# RPN2 Dolichyl-diphosphooligosaccharide--protein glycosyltransferase subunit 2, Homo sapiens (entries 1 to 244 of 1224)

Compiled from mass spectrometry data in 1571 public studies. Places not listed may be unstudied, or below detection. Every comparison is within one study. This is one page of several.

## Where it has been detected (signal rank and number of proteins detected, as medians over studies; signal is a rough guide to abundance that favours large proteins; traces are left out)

- SU.86.86 cells [#52 of 7900 (1 study)]
- NUGC-4 cells [#29 of 2300 (1 study)]
- bile duct [#41 of 4600 (1 study)]
- MKN45 cells [#38 of 2400 (1 study)]
- HepAD38 cells [#63 of 4400 (1 study)]
- TT cells [#87 of 8100 (1 study)]
- HFE145 cells [#48 of 2400 (1 study)]
- hepatic stellate cells [#80 of 6400 (1 study)]
- intestinal epithelial cell monolayers [#93 of 5500 (1 study)]
- MCF7-TR cells [#71 of 3100 (1 study)]
- cultured cancer cells [#120 of 8300 (1 study)]
- KYSE-270 cells [#120 of 8300 (1 study)]
- 143B cells [#87 of 4500 (1 study)]
- pancreas [#80 of 3600 (6 studies, 61 to 350)]
- TIG-3 cells [#110 of 6700 (1 study)]
- HFF-1 cells (Homo sapiens with Human betaherpesvirus 5) [#98 of 5100 (1 study)]
- RH36 cells [#100 of 4300 (1 study)]
- enteroids [#120 of 6300 (1 study)]
- D283 Med cells [#150 of 9600 (1 study)]
- liver sinusoidal endothelial cells [#130 of 6800 (1 study)]
- peripheral blood AML blasts [#120 of 5500 (1 study)]
- HSMM-C3 cells [#110 of 4100 (1 study)]
- Tig120 fibroblasts [#99 of 3500 (1 study)]
- COR-L24 cells [#160 of 8500 (1 study)]
- bone marrow stromal stem cells [#110 of 3700 (1 study)]
- osteoblasts [#150 of 7100 (1 study)]
- peripheral blood leukemia cells [#130 of 5600 (3 studies, 120 to 150)]
- placenta barrier model [#150 of 7000 (1 study)]
- AML blasts [#140 of 5800 (2 studies)]
- N/TERT-1 keratinocytes [#160 of 6900 (1 study)]
- monocytes (Homo sapiens with Zika virus) [#100 of 2800 (1 study)]
- OMM2.3 cells [#110 of 3300 (1 study)]
- HFF cells infected with parasites (Toxoplasma gondii with Homo sapiens) [#120 of 4000 (1 study)]
- Huh7 cells (Homo sapiens with Dengue virus) [#83 of 1800 (1 study)]
- organotypic epidermis [#160 of 6700 (1 study)]
- Huh7 cells (Homo sapiens with MERS coronavirus) [#170 of 6900 (1 study)]
- CD34+ bone marrow cells [#130 of 4100 (1 study)]
- craniopharyngioma [#130 of 3600 (1 study)]
- exocrine pancreas [#160 of 5800 (2 studies, 150 to 180)]
- 451Lu cells [#140 of 4000 (1 study)]
- NCI-H660 cells [#210 of 9500 (1 study)]
- hepatocyte-like cells [#120 of 3300 (1 study)]
- amniotic fluid cells [#110 of 2700 (1 study)]
- ME-1 cells [#160 of 5800 (1 study)]
- acute myeloid leukemia cells [#140 of 4300 (1 study)]
- myospheres [#110 of 2500 (1 study)]
- prostate cancer organoids [#190 of 7100 (1 study)]
- differentiated neurons [#130 of 3200 (1 study)]
- patient-derived tumoroids [#190 of 6600 (1 study)]
- H4 cells [#170 of 5100 (1 study)]
- Merkel cell carcinoma xenograft tumor (Homo sapiens with Mus musculus) [#250 of 11000 (1 study)]
- induced hepatocytes [#190 of 5900 (1 study)]
- SW1463 cells [#230 of 8600 (1 study)]
- jejunal enteroids [#200 of 6700 (1 study)]
- HEK293 Flp-In cells [#230 of 8400 (1 study)]
- Huh7 cells [#210 of 6900 (13 studies, middle half 180 to 480)]
- internal thoracic artery endothelial cells [#140 of 3000 (1 study)]
- lentoid bodies [#240 of 8700 (1 study)]
- neuroepithelial stem cells [#150 of 3200 (1 study)]
- BJ fibroblasts [#130 of 2500 (1 study)]
- iPSC-derived cardioids [#180 of 4600 (1 study)]
- CuFi-5 cells [#160 of 3700 (1 study)]
- LM3 cells [#200 of 5300 (1 study)]
- monocyte-derived mature dendritic cells (Homo sapiens with Human alphaherpesvirus 2) [#170 of 3900 (1 study)]
- low-grade serous ovarian cancer cells [#160 of 3400 (1 study)]
- MM6 cells [#210 of 5900 (1 study)]
- OV231 cells [#230 of 7200 (1 study)]
- LS1034 cells [#250 of 7900 (1 study)]
- mature monocyte-derived dendritic cells (Homo sapiens with human herpesvirus 2) [#170 of 3800 (1 study)]
- bone marrow mesenchymal stem cells [#180 of 4000 (3 studies, 160 to 970)]
- OE19 cells [#160 of 3200 (1 study)]
- 1411H cells [#130 of 2100 (1 study)]
- SGBS preadipocytes [#150 of 2600 (1 study)]
- monocyte-derived mature dendritic cells (Homo sapiens with Human alphaherpesvirus 1) [#180 of 3900 (1 study)]
- myoblasts (Homo sapiens with Zika virus) [#170 of 3300 (1 study)]
- 3D bone model [#170 of 3300 (1 study)]
- UPMM2 cells [#160 of 3000 (1 study)]
- iris [#160 of 2800 (1 study)]
- NUGC cells [#140 of 2200 (1 study)]
- iPSC-derived astrocytes [#250 of 6800 (4 studies, 170 to 880)]
- UPMM3 cells [#170 of 3200 (1 study)]
- Mono-Mac-6 cells [#240 of 6000 (1 study)]
- lung microvascular endothelial cells [#210 of 4600 (1 study)]
- A673 cells [#240 of 5900 (2 studies, 220 to 260)]
- intestinal organoid monolayers (Homo sapiens with microbial community) [#250 of 6300 (1 study)]
- proximal tubular epithelial cells [#250 of 6400 (1 study)]
- osteosarcoma cells [#260 of 7100 (1 study)]
- GAMG cells [#260 of 7000 (2 studies, 69 to 460)]
- RT-112 cells [#160 of 2600 (1 study)]
- iPSC-derived cardiac cells [#260 of 6800 (1 study)]
- LS180 cells [#330 of 11000 (1 study)]
- low-density neutrophils [#180 of 3200 (1 study)]
- HFF-1 cells (Homo sapiens with Monkeypox virus) [#180 of 3000 (1 study)]
- epithelial cells [#170 of 2900 (1 study)]
- giant cell tumor of bone cells [#270 of 7000 (1 study)]
- glioblastoma stem cells [#180 of 2900 (2 studies, 63 to 290)]
- HEK293T cells (Homo sapiens with Severe acute respiratory syndrome coronavirus 2) [#240 of 5200 (1 study)]
- PSN1 cells [#320 of 8900 (1 study)]
- U251 cells [#250 of 5400 (3 studies, 220 to 360)]
- PLB-985 cells [#260 of 5900 (1 study)]
- HBLAK cells [#170 of 2400 (1 study)]
- dermal lymphatic endothelial cells [#230 of 4600 (1 study)]
- pancreatic tumor epithelium [#190 of 3200 (1 study)]
- hESC-derived organoids [#290 of 7200 (1 study)]
- Huh7 cells (Homo sapiens with Poliovirus) [#140 of 1800 (1 study)]
- monocyte-derived mature dendritic cells [#220 of 3900 (1 study)]
- hepatic progenitor cells [#200 of 3400 (1 study)]
- C-28/I2 cells [#220 of 3800 (1 study)]
- RD cells [#310 of 7700 (2 studies, 200 to 420)]
- stem cell-derived cerebral organoids [#260 of 5600 (1 study)]
- lymphoblastoid cells [#210 of 3600 (2 studies, 180 to 240)]
- WPMY-1 cells [#200 of 3100 (1 study)]
- pericytes [#290 of 6500 (1 study)]
- granulosa cells [#230 of 4000 (4 studies, 76 to 260)]
- trophectoderm stem cells [#200 of 3000 (1 study)]
- SaOS-2 cells [#270 of 5400 (2 studies, 150 to 380)]
- olfactory neuroepithelial cells [#200 of 2900 (1 study)]
- articular chondrocytes [#230 of 4000 (2 studies)]
- pancreatic cancer cells [#290 of 6300 (3 studies, 170 to 750)]
- SET-2 cells [#280 of 5900 (1 study)]
- MKN cells [#170 of 2200 (1 study)]
- neural stem cells [#340 of 8400 (2 studies, 310 to 370)]
- exocrine pancreas parenchyma [#180 of 2500 (1 study)]
- gastric cancer cell lines [#320 of 7500 (1 study)]
- skin fibroblasts [#240 of 4300 (8 studies, middle half 180 to 370)]
- RERF-LC-KJ cells [#210 of 3300 (1 study)]
- HFE cells [#150 of 1700 (1 study)]
- AC16 cells [#300 of 6500 (2 studies, 280 to 320)]
- WM239A cells [#320 of 7200 (1 study)]
- NT2-D1 cells [#260 of 4800 (1 study)]
- BT12 cells [#180 of 2400 (1 study)]
- Caco-2 cells [#250 of 4500 (7 studies, 120 to 4500)]
- Huh7 cells (Homo sapiens with Zika virus) [#160 of 1800 (1 study)]
- NCI-H929 cells [#350 of 8500 (1 study)]
- CHLA-266 cells [#200 of 2700 (1 study)]
- NCI-H838 cells [#220 of 3100 (1 study)]
- iPSC-derived endothelial cells [#320 of 6700 (1 study)]
- PL-21 cells [#300 of 5700 (1 study)]
- HepG2 cells [#290 of 5700 (22 studies, middle half 190 to 470)]
- MV4-11 cells [#310 of 6300 (6 studies, 220 to 660)]
- UT-7 cells [#300 of 5900 (1 study)]
- skeletal muscle myotubes [#230 of 3400 (2 studies, 200 to 260)]
- PNT1A cells [#290 of 5300 (1 study)]
- GP2d cells [#310 of 6200 (1 study)]
- KM12SM cells [#320 of 6700 (1 study)]
- bone marrow mesenchymal stromal cells [#280 of 4800 (2 studies)]
- HL-60 cells [#270 of 4600 (6 studies, 120 to 2900)]
- adrenal medulla [#200 of 2400 (1 study)]
- hepatocytes [#240 of 3500 (7 studies, 140 to 370)]
- VM-Cub-1 cells [#200 of 2400 (1 study)]
- KG-1 cells [#320 of 6000 (1 study)]
- WaGa cells (Homo sapiens with Merkel cell polyomavirus) [#270 of 4200 (1 study)]
- CD8+ T cell clones [#220 of 2800 (1 study)]
- A1847 cells [#270 of 4400 (1 study)]
- THP-1 cells (Homo sapiens with Mycobacterium marinum) [#230 of 3100 (1 study)]
- tumor pericytes [#310 of 5600 (1 study)]
- ML-2 cells [#320 of 5800 (1 study)]
- KG-1a cells [#320 of 6000 (1 study)]
- CD8+ CAR-T cells [#330 of 6400 (1 study)]
- cardiac fibroblasts [#240 of 3200 (2 studies, 120 to 360)]
- C3A cells [#250 of 3400 (1 study)]
- QH cells [#250 of 3500 (1 study)]
- Calu-3 cells [#370 of 7400 (2 studies, 290 to 440)]
- A549 cells (Homo sapiens with Human adenovirus C serotype 5) [#320 of 5600 (1 study)]
- jejunal enterocytes [#340 of 6200 (1 study)]
- bladder cancer cell lines [#300 of 4900 (1 study)]
- iPSC-derived podocytes [#250 of 3400 (1 study)]
- MNT-1 cells [#330 of 5800 (2 studies, 190 to 460)]
- CD4+ CAR-T cells [#310 of 5100 (1 study)]
- microglia [#370 of 7200 (1 study)]
- SUIT-2.028 cells [#180 of 1700 (1 study)]
- MKL-1 cells (Homo sapiens with Merkel cell polyomavirus) [#270 of 3900 (1 study)]
- pheochromocytoma cells [#260 of 3600 (1 study)]
- ovarian tumor [#370 of 7300 (3 studies, 190 to 510)]
- fibroblasts (Homo sapiens with Human betaherpesvirus 5) [#360 of 6900 (1 study)]
- iPS cells [#250 of 3400 (5 studies, 180 to 560)]
- SW1710 cells [#220 of 2500 (1 study)]
- T-REx-293 cells [#360 of 7100 (2 studies, 290 to 440)]
- jejunal mucosa [#350 of 6400 (1 study)]
- lung tumor [#300 of 4700 (5 studies, 95 to 670)]
- DKFZ-BT66 cells [#330 of 5700 (1 study)]
- differentiated neural progenitor cells [#340 of 5900 (1 study)]
- Huh-7 Lunet cells [#230 of 2700 (1 study)]
- U2OS cells [#300 of 4800 (20 studies, middle half 260 to 430)]
- Kasumi-1 cells [#320 of 5200 (2 studies, 240 to 390)]
- trophectoderm-like cells [#410 of 8600 (1 study)]
- LN-229 cells [#190 of 2000 (2 studies, 120 to 260)]
- BT-20 cells [#340 of 6000 (2 studies, 290 to 390)]
- NB4 cells [#310 of 4900 (2 studies, 280 to 340)]
- Calu-3 cells (Homo sapiens with Severe acute respiratory syndrome coronavirus 2) [#380 of 7400 (4 studies, 210 to 450)]
- glioblastoma cells [#310 of 5000 (6 studies, 95 to 550)]
- cytotrophoblast progenitor cells [#240 of 2900 (1 study)]
- H441 cells [#390 of 7600 (3 studies, 340 to 510)]
- placental villi [#260 of 3200 (1 study)]
- dermal fibroblasts [#340 of 5700 (9 studies, middle half 210 to 380)]
- podocytes [#230 of 2700 (2 studies, 200 to 260)]
- intracellular in epithelial cells (Pseudomonas aeruginosa with Homo sapiens) [#290 of 4200 (1 study)]
- VCaP cells [#360 of 6300 (2 studies, 310 to 410)]
- HMC3 cells [#410 of 8100 (2 studies, 82 to 730)]
- H4 neuroglioma cells [#270 of 3500 (1 study)]
- OE33 cells [#310 of 4600 (2 studies, 270 to 350)]
- cerebral thrombus [#100 of 530 (1 study)]
- patient-derived glioblastoma cells [#290 of 4100 (1 study)]
- HT-1080 cells [#320 of 5000 (5 studies, 200 to 480)]
- cultured breast cell line [#380 of 6900 (1 study)]
- mature monocyte-derived dendritic cells (Homo sapiens with human herpesvirus 1) [#280 of 3800 (1 study)]
- paraganglioma [#270 of 3500 (1 study)]
- JHOC-5 cells [#380 of 6900 (2 studies, 340 to 420)]
- placental villi (Homo sapiens with Zika virus) [#260 of 3200 (1 study)]
- QBI-293 cells [#380 of 7000 (1 study)]
- ACH-3P cells [#230 of 2600 (1 study)]
- EOL-1 cells [#350 of 5900 (1 study)]
- endometrial stromal cells [#160 of 1300 (1 study)]
- PC-3 cells [#350 of 5800 (10 studies, middle half 200 to 540)]
- maternal-fetal contact region [#160 of 1200 (1 study)]
- liver [#320 of 4700 (21 studies, middle half 280 to 520)]
- PeTa cells [#280 of 3700 (1 study)]
- cultured adipocytes [#360 of 6000 (1 study)]
- pancreatic islets [#320 of 4700 (3 studies, 200 to 470)]
- MOLM-13 cells [#330 of 4800 (4 studies, 230 to 400)]
- LX-2 cells [#410 of 7300 (2 studies, 300 to 520)]
- U-87 MG cells [#340 of 5200 (4 studies, 270 to 600)]
- gingival epithelial cells [#160 of 1100 (1 study)]
- KM12C cells [#390 of 6800 (1 study)]
- peripheral blood leukocytes [#300 of 4100 (1 study)]
- valve interstitial cells [#420 of 7600 (1 study)]
- SIG-M5 cells [#370 of 5800 (1 study)]
- brown adipocytes [#270 of 3100 (1 study)]
- retinal pigment epithelium [#410 of 7100 (1 study)]
- HUVEC [#380 of 6000 (7 studies, 100 to 750)]
- hepatocyte spheroids [#270 of 3200 (3 studies, 220 to 360)]
- NCI-H1975 cells [#360 of 5500 (2 studies, 250 to 460)]
- UPMD2 cells [#270 of 3200 (1 study)]
- PEO1 cells [#390 of 6300 (1 study)]
- colon mucosa [#300 of 3700 (4 studies, 200 to 310)]
- PC-3 and PC-3M cells [#250 of 2600 (1 study)]
- Patu-T cells [#260 of 2800 (1 study)]
- SK-MEL-28 cells [#410 of 7000 (2 studies, 320 to 500)]
- AGS cells [#360 of 5300 (3 studies, 280 to 620)]
- synovial fibroblasts [#230 of 2200 (3 studies, 220 to 1000)]
- A375R cells [#370 of 5600 (1 study)]
- LUHMES cells [#340 of 4700 (2 studies, 200 to 480)]
- chorionic villi [#170 of 1100 (2 studies)]
- glioma stem cells [#420 of 7000 (3 studies, 130 to 440)]